== Translation initiation factor eIF2B subunit beta (NCU08952) in Neurospora crassa ==

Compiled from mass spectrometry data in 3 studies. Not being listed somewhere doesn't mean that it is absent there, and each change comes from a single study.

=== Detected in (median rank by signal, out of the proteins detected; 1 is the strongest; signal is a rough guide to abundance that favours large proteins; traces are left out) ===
cultured cells  rank 1000 of 3200 (2 studies, 840 to 1200)
mycelium  rank 1500 of 3600 (1 study)
conidia  rank 1500 of 3600 (1 study)